A0A9L0RBQ7 (Calreticulin), Equus caballus

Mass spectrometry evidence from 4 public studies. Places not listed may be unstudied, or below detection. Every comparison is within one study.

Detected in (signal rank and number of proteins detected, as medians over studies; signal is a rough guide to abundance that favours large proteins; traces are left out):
* yolk sac fluid  rank 28 of 660 (1 study)
* seminal plasma  rank 82 of 550 (1 study)
* synovial fluid  rank 230 of 670 (1 study)

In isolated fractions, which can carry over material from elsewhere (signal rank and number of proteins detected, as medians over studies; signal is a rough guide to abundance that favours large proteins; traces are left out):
* superficial digital flexor tendon, fascicles  rank 49 of 230 (1 study)
* superficial digital flexor tendon, interfascicular matrix  rank 83 of 370 (1 study)